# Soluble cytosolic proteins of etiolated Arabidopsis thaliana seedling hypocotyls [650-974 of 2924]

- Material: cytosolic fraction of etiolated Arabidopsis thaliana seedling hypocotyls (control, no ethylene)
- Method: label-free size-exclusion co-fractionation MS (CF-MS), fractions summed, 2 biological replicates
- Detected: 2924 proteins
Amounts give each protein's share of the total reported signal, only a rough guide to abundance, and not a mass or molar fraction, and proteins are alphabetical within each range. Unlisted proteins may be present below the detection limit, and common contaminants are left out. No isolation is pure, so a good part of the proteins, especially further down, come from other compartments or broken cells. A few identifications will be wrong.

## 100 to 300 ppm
gene name	protein	known location
AAE13	Malonate--CoA ligase	cytoplasm and nucleus
AARE	Acylamino-acid-releasing enzyme	cytoplasm and nucleus
ACCT1	Acetyl-CoA acetyltransferase 1	cytoplasm and peroxisome
ACLA-3	ATP-citrate synthase alpha chain protein 3	cytoplasm and cytosol
ACR12	ACT domain-containing protein ACR12	plastid and chloroplast
AKR4C8	Aldo-keto reductase family 4 member C8	
ALAAT2	Alanine aminotransferase 2, mitochondrial	mitochondrion
APG	GDSL esterase/lipase APG	secreted
At1g01800	NAD(P)-binding Rossmann-fold superfamily protein	
At1g03350	BSD domain-containing protein	
At1g06550	3-hydroxyisobutyryl-CoA hydrolase-like protein 5	
At1g08110	Lactoylglutathione lyase	
At1g09490	NAD-dependent epimerase/dehydratase domain-containing protein	
At1g30570	Probable receptor-like protein kinase At1g30570	cell membrane
At1g32060	Phosphoribulokinase, chloroplastic	plastid and chloroplast
At1g49245	At1g49245	
At1g50010	Putative tubulin alpha-2/alpha-4 chain	
At1g60420	Probable nucleoredoxin 1	
At1g66430	Probable fructokinase-6, chloroplastic	plastid and chloroplast
At1g72550	Phenylalanine--tRNA ligase beta subunit, cytoplasmic	cytoplasm and cytosol
At2g04570	GDSL esterase/lipase At2g04570	secreted
At2g21620	(thale cress) hypothetical protein	
At2g21820	At2g21820	
At2g23120	Expressed protein	
At2g25280	Protein MEMO1	
At2g25950	PITH domain protein (DUF1000)	
At2g28490	Vicilin-like seed storage protein At2g28490	
At2g35040	MGS-like domain-containing protein	
At2g36580	Pyruvate kinase	
At2g40600	Appr-1-p processing enzyme family protein	
At2g44310	(thale cress) hypothetical protein	
At3g04710	(thale cress) hypothetical protein	
At3g07460	Transmembrane protein	
At3g13860	Chaperonin CPN60-like 2, mitochondrial	mitochondrion
AT3G23640.2		
At3g47590	Alpha/beta-Hydrolases superfamily protein	
At3g58140	Phenylalanine--tRNA ligase, chloroplastic/mitochondrial	plastid and chloroplast
AT3G61540.1		
At4g01870	TolB protein-like protein	
At4g13180	Uncharacterized protein	
At4g21020	Late embryogenesis abundant protein (LEA) family protein	
At4g29120	Probable 3-hydroxyisobutyrate dehydrogenase-like 1, mitochondrial	mitochondrion
At4g29680	Alkaline-phosphatase-like family protein	
At4g32930	Uncharacterized protein	
At4g36700	Vicilin-like seed storage protein At4g36700	
AT5G08570.1		
At5g12950	Proline-tRNA ligase (DUF1680)	
At5g13360	Auxin-responsive GH3 family protein	
At5g16450	Putative 4-hydroxy-4-methyl-2-oxoglutarate aldolase 2	
AT5G17710.1		
At5g23830	MD-2-related lipid-recognition domain-containing protein	
At5g27410	Branched-chain-amino-acid aminotransferase-like protein 2	
At5g34940	Heparanase-like protein 3	lysosome and secreted
AT5G38530.1		
At5g44720	(thale cress) hypothetical protein	
At5g45670	GDSL esterase/lipase At5g45670	secreted
At5g58490	NAD-dependent epimerase/dehydratase domain-containing protein	
At5g62930	GDSL esterase/lipase At5g62930	
At5g66530	glucose-6-phosphate 1-epimerase	
ATPC1	ATP synthase gamma chain 1, chloroplastic	plastid and chloroplast
BCA5	Beta carbonic anhydrase 5, chloroplastic	plastid and chloroplast
BCAT5	Branched-chain-amino-acid aminotransferase 5, chloroplastic	plastid and chloroplast
BCCP1	Biotin carboxyl carrier protein of acetyl-CoA carboxylase 1, chloroplastic	plastid and chloroplast
BGAL3	Beta-galactosidase 3	secreted and extracellular space
BGLU26	Beta-glucosidase 26, peroxisomal	peroxisome
BTR1	Protein BTR1	cytoplasm
BXL1	Beta-D-xylosidase 1	secreted and extracellular space
CAT1	Catalase-1	cytoplasm
CCR2	Serine/threonine-protein kinase-like protein CCR2	membrane
CCT3	T-complex protein 1 subunit gamma	cytoplasm
CIA1	Protein CIA1	nucleus and cytoplasm
CLPP5	ATP-dependent Clp protease proteolytic subunit 5, chloroplastic	plastid and chloroplast
CPN10-2	10 kDa chaperonin 2, chloroplastic	plastid and chloroplast
CSP2	Cold shock protein 2	cytoplasm and nucleus
CSP4	Cold shock domain-containing protein 4	cytoplasm and nucleus
CYP19-2	Peptidyl-prolyl cis-trans isomerase CYP19-2	cytoplasm
CYT1	Mannose-1-phosphate guanylyltransferase 1	cytoplasm and nucleus
DHAR2	Glutathione S-transferase DHAR2	cytoplasm and cytosol
DRT112	Plastocyanin major isoform, chloroplastic	plastid and chloroplast
EBM	Mannosylglycoprotein endo-beta-mannosidase	
ECH2	Enoyl-CoA hydratase 2, peroxisomal	peroxisome
ECP63	Late embryogenesis abundant protein ECP63	
ECR1	NEDD8-activating enzyme E1 catalytic subunit	nucleus
EIF4A1	Eukaryotic initiation factor 4A-1	cytoplasm
FKBP15-2	Peptidyl-prolyl cis-trans isomerase FKBP15-2	endoplasmic reticulum
FKBP62	Peptidyl-prolyl cis-trans isomerase FKBP62	cytoplasm and nucleus
FOLD2	Bifunctional protein FolD 2	
FPS2	Farnesyl pyrophosphate synthase 2	cytoplasm
GDH3	Glycine cleavage system H protein 3, mitochondrial	mitochondrion
GGH1	Gamma-glutamyl hydrolase 1	vacuole and secreted
GGH2	Gamma-glutamyl hydrolase 2	vacuole and secreted
GGP3	Gamma-glutamyl peptidase 3	cytoplasm and cytosol
GLCAK1	Glucuronokinase 1	
GLDP1	Glycine dehydrogenase (decarboxylating) 1, mitochondrial	mitochondrion
GLN1-2	Glutamine synthetase cytosolic isozyme 1-2	cytoplasm
GPX6	Probable phospholipid hydroperoxide glutathione peroxidase 6, mitochondrial	mitochondrion
GSA2	Glutamate-1-semialdehyde 2,1-aminomutase 2, chloroplastic	plastid and chloroplast
GSTU27	Glutathione S-transferase U27	cytoplasm and cytosol
HEMC	Porphobilinogen deaminase, chloroplastic	plastid and chloroplast
HINT1	Adenylylsulfatase HINT1	peroxisome and plastid
HOP2	Hsp70-Hsp90 organizing protein 2	cytoplasm and nucleus
HSBP	Heat shock factor-binding protein	nucleus and cytoplasm
HSP70-4	Heat shock 70 kDa protein 4	cytoplasm and cytosol
HSP70-7	Heat shock 70 kDa protein 7, chloroplastic	plastid and chloroplast
ISPG	4-hydroxy-3-methylbut-2-en-1-yl diphosphate synthase (ferredoxin), chloroplastic	plastid and chloroplast
IVD	Isovaleryl-CoA dehydrogenase, mitochondrial	mitochondrion
MFP2	Peroxisomal fatty acid beta-oxidation multifunctional protein MFP2	glyoxysome and peroxisome
MSR4	Peptide methionine sulfoxide reductase A4, chloroplastic	plastid and chloroplast
MTACP2	Acyl carrier protein 2, mitochondrial	mitochondrion
NIC3	Nicotinamidase 3	
NUDT1	Nudix hydrolase 1	cytoplasm
OPR3	12-oxophytodienoate reductase 3	peroxisome
ORP3B	Oxysterol-binding protein-related protein 3B	
PAE11	Pectin acetylesterase 11	secreted and cell wall
PAL4	Phenylalanine ammonia-lyase 4	cytoplasm
PAPP5	Serine/threonine-protein phosphatase 5	endoplasmic reticulum and nucleus
PAT	Bifunctional aspartate aminotransferase and glutamate/aspartate-prephenate aminotransferase	plastid and chloroplast
PCS1	Glutathione gamma-glutamylcysteinyltransferase 1	
PDH-E1 BETA	Pyruvate dehydrogenase E1 component subunit beta-2, chloroplastic	plastid and chloroplast
PDIL2-1	Protein disulfide-isomerase like 2-1	endoplasmic reticulum
PER1	1-Cys peroxiredoxin PER1	nucleus and cytoplasm
PER17	Peroxidase 17	secreted and vacuole
PFK5	ATP-dependent 6-phosphofructokinase 5, chloroplastic	plastid and chloroplast
PGMP	Phosphoglucomutase, chloroplastic	plastid and chloroplast
PIP	Proline iminopeptidase	cytoplasm
PK	Pyridoxal kinase	
PMDH1	Malate dehydrogenase 1, peroxisomal	peroxisome
PME44	Probable pectinesterase/pectinesterase inhibitor 44	secreted and cell wall
PP16-2	16 kDa phloem protein 2	
PP2A4	Serine/threonine-protein phosphatase PP2A-4 catalytic subunit	cytoplasm
PYD3	Beta-ureidopropionase	cytoplasm
RANBP1C	Ran-binding protein 1 homolog c	nucleus and nuclear pore complex
RBG8	Glycine-rich RNA-binding protein 8	cytoplasm and nucleus
RD29A	Low-temperature-induced 78 kDa protein	cytoplasm
RGP5	Probable UDP-arabinopyranose mutase 5	cytoplasm and cytosol
RGTA1	Geranylgeranyl transferase type-2 subunit alpha 1	
RHM2	Trifunctional UDP-glucose 4,6-dehydratase/UDP-4-keto-6-deoxy-D-glucose 3,5-epimerase/UDP-4-keto-L-rhamnose-reductase RHM2	
RPN12A	26S proteasome non-ATPase regulatory subunit 8 homolog A	
RPP1C	Large ribosomal subunit protein P1y	
RPS18A	Small ribosomal subunit protein uS13z/uS13y/uS13x	cytoplasm
RPS4D/RPS4B/RPS4A	Small ribosomal subunit protein eS4x	cytoplasm
RPS6B	Small ribosomal subunit protein eS6y	
RPS8A	Small ribosomal subunit protein eS8z	
RPSaA	Small ribosomal subunit protein uS2z	cytoplasm
RRF	Ribosome-recycling factor, chloroplastic	plastid and chloroplast
SHM2	Serine hydroxymethyltransferase 2, mitochondrial	mitochondrion
SHM3	Serine hydroxymethyltransferase 3, chloroplastic	plastid and chloroplast
SKP1A	SKP1-like protein 1A	nucleus and cytoplasm
SPR1	Protein SPIRAL1	cytoplasm and cytoskeleton
STR18	Thiosulfate sulfurtransferase 18	cytoplasm
SUMO1	Small ubiquitin-related modifier 1	nucleus and cytoplasm
UGE4	UDP-glucose 4-epimerase 4	cytoplasm and Golgi
UPP	Uracil phosphoribosyltransferase, chloroplastic	plastid and chloroplast
VHA-B2	V-type proton ATPase subunit B2	vacuole
XDH1	Xanthine dehydrogenase 1	

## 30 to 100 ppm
gene	protein	known location
4CL2	4-coumarate--CoA ligase 2	
ABA2	Xanthoxin dehydrogenase	cytoplasm
ACLB-1	ATP-citrate synthase beta chain protein 1	cytoplasm and cytosol
AHB2	Anaerobic nitrite reductase AHB2	cytoplasm and nucleus
APRF1	Protein ANTHESIS POMOTING FACTOR 1	nucleus
APS2	ATP sulfurylase 2	plastid and chloroplast
APT3	Adenine phosphoribosyltransferase 3	cytoplasm
ARGAH1	Arginase 1, mitochondrial	mitochondrion
ARP1	Large ribosomal subunit protein uL3z	cytoplasm
ASD1	Alpha-L-arabinofuranosidase 1	secreted and extracellular space
ASP4	Aspartate aminotransferase, cytoplasmic isozyme 2	cytoplasm
At1g09620	Leucine--tRNA ligase, cytoplasmic	cytoplasm and cytosol
At1g12230	transaldolase	
At1g13930	Nodulin-related protein 2	
At1g14930	(thale cress) hypothetical protein	
At1g23440	(thale cress) hypothetical protein	
At1g28580	GDSL esterase/lipase At1g28580	secreted
At1g29850	Uncharacterized protein	
At1g30760	Monolignol oxidoreductase AtBBE-like 13	secreted and cell wall
At1g67280	Probable lactoylglutathione lyase, chloroplastic	plastid and chloroplast
At1g71840	Transducin family protein / WD-40 repeat family protein	
AT1G71920.1		
At1g75280	Isoflavone reductase homolog P3	cytoplasm
At1g79720	(thale cress) hypothetical protein	
At2g04690	Pyridoxamine 5'-phosphate oxidase family protein	
At2g21870	Probable ATP synthase 24 kDa subunit, mitochondrial	mitochondrion
At2g30930	Expressed protein	
At2g32240	At2g32240/F22D22.1	
At2g45990	Ribosomal RNA small subunit methyltransferase G	
At2g47970	NPL4-like protein 2	
At3g05600	soluble epoxide hydrolase	
At3g12390	Nascent polypeptide-associated complex subunit alpha-like protein 1	
At3g13930	Dihydrolipoyllysine-residue acetyltransferase component 2 of pyruvate dehydrogenase complex, mitochondrial	mitochondrion
At3g16190	Probable inactive nicotinamidase At3g16190	
At3g20790	NAD(P)-binding Rossmann-fold superfamily protein	
At3g23600	Dienelactone hydrolase domain-containing protein	
At3g53180	Nodulin / glutamate-ammonia ligase-like protein	
AT3G53990.1		
At3g54440	beta-galactosidase	
AT3G55220.1		
At3g57050	Cystathionine beta-lyase, chloroplastic	plastid and chloroplast
At3g62530	Uncharacterized protein At3g62530	
At4g02340	soluble epoxide hydrolase	
At4g09520	Uncharacterized protein AT4g09520	
At4g18930	Cyclic phosphodiesterase	cytoplasm
At4g33640	Costars family protein At4g33640	
At4g37300	(thale cress) hypothetical protein	
At4g39280	Phenylalanine--tRNA ligase alpha subunit, cytoplasmic	cytoplasm and cytosol
At5g02050	At5g02050	
At5g06060	Tropinone reductase homolog At5g06060	
At5g06290	2-Cys peroxiredoxin BAS1-like, chloroplastic	plastid and chloroplast
At5g11810	Uncharacterized protein	
At5g24260	At5g24260	
At5g25770	Alpha/beta-Hydrolases superfamily protein	
At5g27450	Mevalonate kinase	cytoplasm
At5g38830	Cysteine--tRNA ligase 2, cytoplasmic	cytoplasm and cytosol
At5g39080	Uncharacterized protein	
At5g47030	ATP synthase subunit delta', mitochondrial	mitochondrion
At5g48020	2-oxoglutarate (2OG) and Fe(II)-dependent oxygenase superfamily protein	
At5g57700	Sialidase domain-containing protein	
At5g58090	Glucan endo-1,3-beta-glucosidase 6	cell membrane
At5g66090	Cell wall integrity/stress response component	
ATS3	Embryo-specific protein ATS3	secreted
BCAT3	Branched-chain-amino-acid aminotransferase 3, chloroplastic	plastid and chloroplast
BGAL10	Beta-galactosidase 10	secreted and extracellular space
BGAL5	Beta-galactosidase 5	secreted and extracellular space
BGAL8	Beta-galactosidase 8	secreted and extracellular space
BGLU25	Probable inactive beta-glucosidase 25	
BIP1	Heat shock 70 kDa protein BIP1	endoplasmic reticulum and nucleus
BXL7	Probable beta-D-xylosidase 7	secreted and extracellular space
CBR2	NADH-cytochrome b5 reductase-like protein	mitochondrion
CCOAOMT1	Caffeoyl-CoA O-methyltransferase 1	
CFBP1	Fructose-1,6-bisphosphatase 1, chloroplastic	plastid and chloroplast
clpP1	Chloroplastic ATP-dependent Clp protease proteolytic subunit 1	plastid and chloroplast
CLPP4	ATP-dependent Clp protease proteolytic subunit 4, chloroplastic	plastid and chloroplast
CML14	Probable calcium-binding protein CML14	
CPA	N-carbamoylputrescine amidase	
CPEFG	Elongation factor G, chloroplastic	plastid and chloroplast
CPN60B2	Chaperonin 60 subunit beta 2, chloroplastic	plastid and chloroplast
CSY2	Citrate synthase 2, peroxisomal	peroxisome
CYP18-2	Peptidyl-prolyl cis-trans isomerase CYP18-2	cytoplasm
CYTB5-E	Cytochrome b5 isoform E	cell membrane and endoplasmic reticulum
DCI1	Delta(3,5)-Delta(2,4)-dienoyl-CoA isomerase, peroxisomal	peroxisome
DJ1D	Protein DJ-1 homolog D	
DRT100	DNA damage-repair/toleration protein DRT100	
DXR	1-deoxy-D-xylulose 5-phosphate reductoisomerase, chloroplastic	plastid and chloroplast
EDD1	Glycine--tRNA ligase, chloroplastic/mitochondrial 2	plastid and chloroplast
EMB1144	Chorismate synthase, chloroplastic	plastid and chloroplast
ENDO5	Endonuclease 5	
ENODL8	Early nodulin-like protein 8	cell membrane
EXLA1	Expansin-like A1	membrane
FAHD1	Oxaloacetate tautomerase FAHD1, mitochondrial	mitochondrion
FD1	Ferredoxin-1, chloroplastic	plastid and chloroplast
FER	Receptor-like protein kinase FERONIA	cell membrane
FER1	Ferritin-1, chloroplastic	plastid and chloroplast
FLA17	Fasciclin-like arabinogalactan protein 17	secreted
G6PD6	Glucose-6-phosphate 1-dehydrogenase 6, cytoplasmic	cytoplasm and cytosol
GALAK	Galacturonokinase	
GRXC1	Glutaredoxin-C1	cytoplasm
GSTF7	Glutathione S-transferase F7	cytoplasm and cytosol
GSTL3	Glutathione S-transferase L3	cytoplasm and cytosol
GSTU5	Glutathione S-transferase U5	cytoplasm and cytosol
GSTU7	Glutathione S-transferase U7	cytoplasm and cytosol
HGO	Homogentisate 1,2-dioxygenase	
HHT1	Omega-hydroxypalmitate O-feruloyl transferase	
HIPL1	HIPL1 protein	cell membrane
IDH6	Isocitrate dehydrogenase [NAD] catalytic subunit 6, mitochondrial	mitochondrion
ILL4	IAA-amino acid hydrolase ILR1-like 4	endoplasmic reticulum
IMDH2	3-isopropylmalate dehydrogenase 2, chloroplastic	plastid and chloroplast
KAS2	3-oxoacyl-[acyl-carrier-protein] synthase II, chloroplastic	plastid and chloroplast
KIN2	Stress-induced protein KIN2	
LTPG31	Non-specific lipid transfer protein GPI-anchored 31	cell membrane
MES3	Methylesterase 3	
MLP34	MLP-like protein 34	
MLP423	MLP-like protein 423	
MPPbeta	Probable mitochondrial-processing peptidase subunit beta, mitochondrial	mitochondrion
MSI1	Histone-binding protein MSI1	nucleus
MSRB2	Peptide methionine sulfoxide reductase B2, chloroplastic	plastid and chloroplast
NADP-ME4	NADP-dependent malic enzyme 4, chloroplastic	plastid and chloroplast
NDPK3	Nucleoside diphosphate kinase III, chloroplastic/mitochondrial	plastid and chloroplast
NTF2	Nuclear transport factor 2	cytoplasm and nucleus
NTF2B	Nuclear transport factor 2B	cytoplasm and nucleus
OTC	Ornithine transcarbamylase, chloroplastic	plastid and chloroplast
OVA9	Glutamine--tRNA ligase, cytoplasmic	cytoplasm and cytosol
PAP2	Probable inactive purple acid phosphatase 2	secreted
PAP85	Vicilin-like seed storage protein At3g22640	
PBD1	Proteasome subunit beta type-2-A	cytoplasm and nucleus
PDX12	Pyridoxal 5'-phosphate synthase-like subunit PDX1.2	cytoplasm
PDX13	Pyridoxal 5'-phosphate synthase subunit PDX1.3	cytoplasm and cell membrane
PEX7	Peroxisome biogenesis protein 7	cytoplasm and cytosol
PLDALPHA2	Phospholipase D alpha 2	cytoplasm and membrane
PME18	Pectinesterase/pectinesterase inhibitor 18	secreted and cell wall
PME2	Pectinesterase 2	secreted and cell wall
PME32	Probable pectinesterase/pectinesterase inhibitor 32	secreted and cell wall
PNSL5	Photosynthetic NDH subunit of lumenal location 5, chloroplastic	plastid and chloroplast
PP2AB2	Serine/threonine protein phosphatase 2A 55 kDa regulatory subunit B beta isoform	
PPA5	Soluble inorganic pyrophosphatase 5	cytoplasm
PRS4	Ribose-phosphate pyrophosphokinase 4	
PSAT2	Phosphoserine aminotransferase 2, chloroplastic	plastid and chloroplast
PURA	Adenylosuccinate synthetase, chloroplastic	plastid and chloroplast
RABD2B	Ras-related protein RABD2b	Golgi
RACK1A	Small ribosomal subunit protein RACK1z	cytoplasm and nucleus
RBG2	Glycine-rich RNA-binding protein 2, mitochondrial	mitochondrion and secreted
RBG7	Glycine-rich RNA-binding protein 7	cytoplasm and nucleus
RPL13B	Large ribosomal subunit protein eL13z	cytoplasm
RPL15A/RPL15B	Large ribosomal subunit protein eL15z	
RPL4A	Large ribosomal subunit protein uL4z	
RPL8A	Large ribosomal subunit protein uL2z	cytoplasm
RPS14B	Small ribosomal subunit protein uS11y	cytoplasm
RPS15AA	Small ribosomal subunit protein uS8z/uS8w	cytoplasm
RPS16C	Small ribosomal subunit protein uS9x	cytoplasm
RPS2C	Small ribosomal subunit protein uS5x	
RPS3AA	Small ribosomal subunit protein eS1z	cytoplasm
RPS9B	Small ribosomal subunit protein uS4z	
SDR4	Short-chain dehydrogenase reductase 4	
TAT	Tyrosine aminotransferase	
TGG1	Myrosinase 1	vacuole
TMK3	Receptor-like kinase TMK3	membrane
TMK4	Receptor-like kinase TMK4	membrane
TOL1	TOM1-like protein 1	membrane
TOPP2/TOPP5	Serine/threonine-protein phosphatase PP1 isozyme 2	nucleus and cytoplasm
TSN2	Ribonuclease TUDOR 2	cytoplasm and perinuclear region
UAH	Ureidoglycolate hydrolase	endoplasmic reticulum
UGT71C1	Flavonol 3-O-glucosyltransferase UGT71C1	
UGT71C5	UDP-glycosyltransferase 71C5	
UGT74F2	UDP-glycosyltransferase 74F2	
UGT76B1	UDP-glycosyltransferase 76B1	
VHA-E1	V-type proton ATPase subunit E1	vacuole
VTC4	Inositol-phosphate phosphatase	
XTH7	Probable xyloglucan endotransglucosylase/hydrolase protein 7	secreted and cell wall